**Protein content of the adult male mouse hippocampus one day after sham carotid surgery under ad libitum feeding [1-366 of 7334]**

Hippocampi were taken from adult male C57BL/6 mice fed freely. These animals served as controls in a study of chronic cerebral hypoperfusion, a model of vascular dementia in which micro-coils narrow both common carotid arteries. Here the mice had only a sham operation, with the arteries exposed but not narrowed, and tissue was collected one day later. Proteins were measured by label-free data-independent acquisition mass spectrometry.

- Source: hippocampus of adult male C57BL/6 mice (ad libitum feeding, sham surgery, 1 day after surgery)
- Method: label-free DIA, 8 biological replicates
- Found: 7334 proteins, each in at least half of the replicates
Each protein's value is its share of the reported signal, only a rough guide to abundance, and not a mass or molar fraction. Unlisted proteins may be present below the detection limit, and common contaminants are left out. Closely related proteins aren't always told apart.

| rank | symbol | amount (ppm) |
| --- | --- | --- |
| 1 | Tubb4a | 28000 |
| 2 | Tuba4a | 20000 |
| 3 | Atp1a3 | 19000 |
| 4 | Atp1b1 | 16000 |
| 5 | Plp1 | 15000 |
| 6 | Actb | 12000 |
| 7 | Gnao1 | 11000 |
| 8 | Atp5f1a | 10000 |
| 9 | Tubb3 | 8400 |
| 10 | Tubb2a | 8400 |
| 11 | H4c1 | 8100 |
| 12 | H2ac20/Hist2h2aa1 | 7900 |
| 13 | Ckb | 7800 |
| 14 | Dpysl2 | 7000 |
| 15 | Camk2a | 6700 |
| 16 | Tuba1c | 6600 |
| 17 | Ywhae | 6300 |
| 18 | Atp5f1b | 5900 |
| 19 | Mdh1 | 5300 |
| 20 | Gapdh | 5300 |
| 21 | Aldoa | 4500 |
| 22 | Slc25a4 | 4500 |
| 23 | Ppia | 4400 |
| 24 | Dnm1 | 4400 |
| 25 | Mtco2 | 4300 |
| 26 | Eef1a2 | 4200 |
| 27 | Hspa8 | 4000 |
| 28 | Mdh2 | 4000 |
| 29 | Hsp90aa1 | 3800 |
| 30 | Calm1/Calm2/Calm3 | 3600 |
| 31 | Pkm | 3600 |
| 32 | Pgam1 | 3600 |
| 33 | Syn2 | 3400 |
| 34 | Eno1 | 3300 |
| 35 | Got2 | 3200 |
| 36 | Tubb5 | 3100 |
| 37 | Ppp3ca | 3100 |
| 38 | Hsp90ab1 | 3100 |
| 39 | Mog | 3000 |
| 40 | Ckmt1 | 3000 |
| 41 | Pgk1 | 3000 |
| 42 | Vdac1 | 2800 |
| 43 | Syn1 | 2800 |
| 44 | Stxbp1 | 2600 |
| 45 | Cs | 2600 |
| 46 | Acot7 | 2500 |
| 47 | Glul | 2400 |
| 48 | Nsf | 2400 |
| 49 | Thy1 | 2400 |
| 50 | Atp5po | 2400 |
| 51 | Rab15 | 2400 |
| 52 | Ywhaz | 2400 |
| 53 | Ldha | 2300 |
| 54 | Tpi1 | 2300 |
| 55 | Got1 | 2300 |
| 56 | Snap25 | 2300 |
| 57 | Slc25a5 | 2300 |
| 58 | Syt1 | 2300 |
| 59 | Hk1 | 2200 |
| 60 | Hba | 2200 |
| 61 | Rab3a | 2200 |
| 62 | Rab10 | 2200 |
| 63 | H2bc14/H2bc9/H2bc18/… | 2100 |
| 64 | Ldhb | 2000 |
| 65 | Syngr1 | 2000 |
| 66 | Syngr3 | 2000 |
| 67 | Vsnl1 | 2000 |
| 68 | Arf3 | 2000 |
| 69 | Atp6v1a | 2000 |
| 70 | Cntn1 | 2000 |
| 71 | Aco2 | 1900 |
| 72 | Eef1a1 | 1900 |
| 73 | Pdha1 | 1900 |
| 74 | Gnb2 | 1800 |
| 75 | Cplx2 | 1800 |
| 76 | Syp | 1800 |
| 77 | Prdx5 | 1800 |
| 78 | Cfl1 | 1800 |
| 79 | Snca | 1800 |
| 80 | Atp5pb | 1800 |
| 81 | Atp6v1b2 | 1800 |
| 82 | Gpm6a | 1700 |
| 83 | Cltc | 1700 |
| 84 | Prdx6 | 1700 |
| 85 | Crmp1 | 1700 |
| 86 | Tnr | 1700 |
| 87 | Stx1b | 1700 |
| 88 | Atp6v0a1 | 1600 |
| 89 | Cox6c | 1600 |
| 90 | Ywhag | 1600 |
| 91 | Cnp | 1600 |
| 92 | Atp5me | 1600 |
| 93 | Tenm1 | 1500 |
| 94 | Pebp1 | 1500 |
| 95 | Rps27a | 1500 |
| 96 | Vdac3 | 1500 |
| 97 | Vdac2 | 1500 |
| 98 | Nme1 | 1400 |
| 99 | Hpca | 1400 |
| 100 | Ina | 1400 |
| 101 | Glud1 | 1400 |
| 102 | Slc1a3 | 1400 |
| 103 | Sptan1 | 1400 |
| 104 | Atp5mf | 1400 |
| 105 | Aldoc | 1400 |
| 106 | Gfap | 1300 |
| 107 | Cycs | 1300 |
| 108 | Slc25a22 | 1300 |
| 109 | Uba1 | 1300 |
| 110 | Crym | 1300 |
| 111 | Ap2s1 | 1300 |
| 112 | Gpi | 1300 |
| 113 | Gdi1 | 1300 |
| 114 | Eno2 | 1300 |
| 115 | Sncb | 1300 |
| 116 | Sh3gl2 | 1300 |
| 117 | Vamp2 | 1300 |
| 118 | Nefl | 1300 |
| 119 | Uqcrc1 | 1300 |
| 120 | Map6 | 1200 |
| 121 | Hspd1 | 1200 |
| 122 | Cox4i1 | 1200 |
| 123 | Dlst | 1200 |
| 124 | Acat1 | 1200 |
| 125 | Ncdn | 1200 |
| 126 | Prdx2 | 1200 |
| 127 | Hspe1 | 1200 |
| 128 | Gstp1 | 1200 |
| 129 | Slc1a2 | 1200 |
| 130 | Atp5mg | 1200 |
| 131 | Mapt | 1200 |
| 132 | Uqcrc2 | 1100 |
| 133 | Snap91 | 1100 |
| 134 | Stmn1 | 1100 |
| 135 | Slc25a3 | 1100 |
| 136 | Idh3a | 1100 |
| 137 | Ap2b1 | 1100 |
| 138 | Slc25a11 | 1100 |
| 139 | Septin8 | 1100 |
| 140 | Ncam1 | 1100 |
| 141 | Slc25a12 | 1100 |
| 142 | Dlat | 1100 |
| 143 | Actg1 | 1100 |
| 144 | Gstm1 | 1100 |
| 145 | Dld | 1100 |
| 146 | Septin7 | 1000 |
| 147 | Ap2m1 | 1000 |
| 148 | Sptbn1 | 1000 |
| 149 | Atp5f1c | 1000 |
| 150 | Ap2a1 | 1000 |
| 151 | Ndrg2 | 1000 |
| 152 | Gnb1 | 990 |
| 153 | Sod1 | 990 |
| 154 | Phyhip | 990 |
| 155 | Cyc1 | 970 |
| 156 | Rac1 | 970 |
| 157 | Uqcr10 | 960 |
| 158 | Atp1a2 | 950 |
| 159 | Hnrnpa2b1 | 950 |
| 160 | Rab5a | 940 |
| 161 | Actr2 | 940 |
| 162 | Map1a | 930 |
| 163 | Map1lc3a | 930 |
| 164 | Prdx1 | 920 |
| 165 | Nefm | 910 |
| 166 | Capza2 | 910 |
| 167 | Cpne6 | 910 |
| 168 | Napg | 890 |
| 169 | Atp6v1e1 | 890 |
| 170 | Rab3c | 880 |
| 171 | Alb | 880 |
| 172 | Atp2b1 | 880 |
| 173 | Slc17a7 | 880 |
| 174 | Pdhb | 870 |
| 175 | Vcp | 870 |
| 176 | Sfxn3 | 870 |
| 177 | Sod2 | 860 |
| 178 | Mal2 | 860 |
| 179 | Septin3 | 860 |
| 180 | Napb | 860 |
| 181 | Atp1a1 | 850 |
| 182 | Ywhaq | 850 |
| 183 | Qdpr | 840 |
| 184 | Arpc5l | 830 |
| 185 | Tppp | 830 |
| 186 | Opcml | 830 |
| 187 | Gdi2 | 830 |
| 188 | Actn1 | 820 |
| 189 | Pura | 810 |
| 190 | Ndufs1 | 810 |
| 191 | H1-4 | 810 |
| 192 | Mag | 800 |
| 193 | Camk2b | 790 |
| 194 | Pfn1 | 780 |
| 195 | Pfn2 | 770 |
| 196 | Hspa12a | 770 |
| 197 | Ndufa4 | 770 |
| 198 | Syngap1 | 760 |
| 199 | Map2 | 760 |
| 200 | Necap1 | 750 |
| 201 | Ppp2r1a | 750 |
| 202 | Sirt2 | 740 |
| 203 | Hspa4 | 740 |
| 204 | Dnm1l | 740 |
| 205 | Rap1b | 740 |
| 206 | Mbp | 730 |
| 207 | Uchl1 | 730 |
| 208 | Arpc4 | 730 |
| 209 | Sdhb | 730 |
| 210 | Suclg1 | 720 |
| 211 | Ak1 | 720 |
| 212 | Ogdh | 720 |
| 213 | Mapk1 | 720 |
| 214 | Cox5a | 710 |
| 215 | Rab2a | 710 |
| 216 | Cdc42 | 710 |
| 217 | Rab7a | 710 |
| 218 | Park7 | 700 |
| 219 | Ank2 | 700 |
| 220 | Rtn1 | 700 |
| 221 | Amph | 700 |
| 222 | Ube2n | 700 |
| 223 | Ptges3 | 690 |
| 224 | Nptn | 690 |
| 225 | Rab11b | 690 |
| 226 | Ndufa10 | 690 |
| 227 | Pfkp | 690 |
| 228 | Ppp2ca | 690 |
| 229 | Pygb | 690 |
| 230 | Bdh1 | 690 |
| 231 | Fabp3 | 680 |
| 232 | Gpm6b | 680 |
| 233 | Hnrnpk | 680 |
| 234 | Bcan | 670 |
| 235 | Mif | 670 |
| 236 | Mapre3 | 670 |
| 237 | Ndufa9 | 670 |
| 238 | Ppp3cb | 660 |
| 239 | Vps35 | 660 |
| 240 | Gpd2 | 660 |
| 241 | Actr3 | 650 |
| 242 | Atp1b2 | 650 |
| 243 | Arhgdia | 650 |
| 244 | Hspa9 | 650 |
| 245 | Cox5b | 650 |
| 246 | Arpc5 | 650 |
| 247 | Synj1 | 650 |
| 248 | Fh | 640 |
| 249 | Ndufs3 | 640 |
| 250 | Ppp3r1 | 640 |
| 251 | Tkt | 630 |
| 252 | Slc12a5 | 630 |
| 253 | Calr | 620 |
| 254 | Fkbp1a | 620 |
| 255 | Fabp5 | 610 |
| 256 | Sucla2 | 610 |
| 257 | Ywhah | 610 |
| 258 | Usp5 | 610 |
| 259 | Ap2a2 | 610 |
| 260 | Epb41l1 | 610 |
| 261 | Ndufv1 | 610 |
| 262 | Idh3b | 610 |
| 263 | Septin5 | 610 |
| 264 | Ndufa8 | 600 |
| 265 | Idh2 | 600 |
| 266 | Pfkm | 590 |
| 267 | Slc3a2 | 590 |
| 268 | Cox6b1 | 590 |
| 269 | Tubb6 | 590 |
| 270 | Ran | 590 |
| 271 | Tpm1 | 580 |
| 272 | Sv2b | 580 |
| 273 | Ezr | 580 |
| 274 | Ndufa13 | 580 |
| 275 | Tufm | 580 |
| 276 | Impa1 | 580 |
| 277 | Immt | 570 |
| 278 | Gda | 570 |
| 279 | Dpp6 | 560 |
| 280 | Cnrip1 | 550 |
| 281 | Ndufb4 | 550 |
| 282 | Aldh5a1 | 550 |
| 283 | Prkcg | 550 |
| 284 | Septin6 | 540 |
| 285 | Pabpc1 | 540 |
| 286 | Lsamp | 540 |
| 287 | Phb1 | 540 |
| 288 | Actr1a | 540 |
| 289 | Eef2 | 540 |
| 290 | Ndufv2 | 530 |
| 291 | Dync1h1 | 530 |
| 292 | Atp6v0d1 | 530 |
| 293 | Eif4a2 | 530 |
| 294 | Gls | 530 |
| 295 | Macroh2a1 | 530 |
| 296 | Ube2v2 | 530 |
| 297 | Map1b | 530 |
| 298 | Abat | 520 |
| 299 | Prps2 | 520 |
| 300 | Ca2 | 520 |
| 301 | Epb41l3 | 520 |
| 302 | H1-3 | 510 |
| 303 | Camkv | 510 |
| 304 | Cd81 | 510 |
| 305 | Rps18 | 510 |
| 306 | Vapa | 510 |
| 307 | Cttn | 510 |
| 308 | Pacsin1 | 500 |
| 309 | Lgi1 | 500 |
| 310 | Rps16 | 500 |
| 311 | Nras | 500 |
| 312 | Cbr1 | 500 |
| 313 | Sptbn2 | 500 |
| 314 | Pafah1b2 | 500 |
| 315 | Phb2 | 490 |
| 316 | Atp6v1c1 | 490 |
| 317 | Uqcrfs1 | 490 |
| 318 | Ncald | 490 |
| 319 | Gnaq | 490 |
| 320 | Aldh2 | 490 |
| 321 | Auh | 490 |
| 322 | Add2 | 490 |
| 323 | Tmod2 | 490 |
| 324 | Hspa5 | 480 |
| 325 | Hadha | 480 |
| 326 | Nfasc | 480 |
| 327 | Bin1 | 480 |
| 328 | Dbn1 | 480 |
| 329 | Coro1a | 480 |
| 330 | Ndufs8 | 480 |
| 331 | Ncan | 480 |
| 332 | Atp5mj | 470 |
| 333 | Sirpa | 470 |
| 334 | Cisd1 | 470 |
| 335 | Acot13 | 470 |
| 336 | Negr1 | 470 |
| 337 | Cct3 | 470 |
| 338 | Cadm3 | 470 |
| 339 | Oxct1 | 470 |
| 340 | Dlg4 | 470 |
| 341 | Dstn | 470 |
| 342 | Prkar2b | 460 |
| 343 | Hnrnpd | 460 |
| 344 | Ndufb10 | 460 |
| 345 | Hsp90b1 | 460 |
| 346 | Hnrnpa3 | 450 |
| 347 | Hspa4l | 450 |
| 348 | Phgdh | 450 |
| 349 | Srsf3 | 450 |
| 350 | Marcks | 450 |
| 351 | Atp2a2 | 450 |
| 352 | Gpc1 | 450 |
| 353 | Uqcrq | 450 |
| 354 | Atp6v1h | 450 |
| 355 | Cyfip2 | 440 |
| 356 | Vim | 440 |
| 357 | Pdxp | 440 |
| 358 | Gng12 | 440 |
| 359 | Calb1 | 440 |
| 360 | Otub1 | 440 |
| 361 | St13 | 440 |
| 362 | Hnrnpu | 440 |
| 363 | Dbi | 440 |
| 364 | Coro1c | 440 |
| 365 | Cadps | 440 |
| 366 | Plcb1 | 440 |

The most abundant proteins are typical of brain tissue: tubulins, the neuronal Na+/K+-ATPase alpha-3 subunit, the Go alpha subunit, CaMKII alpha, synapsins and dynamin-1, along with the myelin proteins PLP1 and MOG from oligodendrocytes. Glycolytic enzymes, creatine kinase B and mitochondrial ATP synthase subunits are also prominent, reflecting the brain's high energy use. Values are each protein's percentage share of the total protein signal, not absolute amounts.